Title: MAP1B (Microtubule associated protein 1B) in Canis lupus [A0A8I3RQP4]

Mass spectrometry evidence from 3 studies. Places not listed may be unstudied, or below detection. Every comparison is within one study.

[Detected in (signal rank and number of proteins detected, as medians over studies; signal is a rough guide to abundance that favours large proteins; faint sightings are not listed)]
endothelial colony-forming cells  #440 of 7200 (1 study)
mammary tumor  #1400 of 2000 (1 study)

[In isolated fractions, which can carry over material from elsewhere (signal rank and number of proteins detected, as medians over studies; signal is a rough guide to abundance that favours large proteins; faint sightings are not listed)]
adipose-derived mesenchymal stem cells, culture medium  #60 of 400 (1 study)